Title: Chlamydomonas reinhardtii Uncharacterized protein (CHLRE_08g358561v5)

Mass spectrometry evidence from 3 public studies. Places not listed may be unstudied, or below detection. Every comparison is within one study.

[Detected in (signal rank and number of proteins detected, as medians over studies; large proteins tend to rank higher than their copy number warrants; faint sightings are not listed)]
• cultured cells — #7000 of 11000 (1 study)

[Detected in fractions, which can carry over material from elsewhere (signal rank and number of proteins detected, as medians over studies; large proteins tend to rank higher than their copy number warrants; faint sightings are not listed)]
• cultured cells, cilia — #220 of 820 (1 study)
• cilia — #260 of 940 (1 study)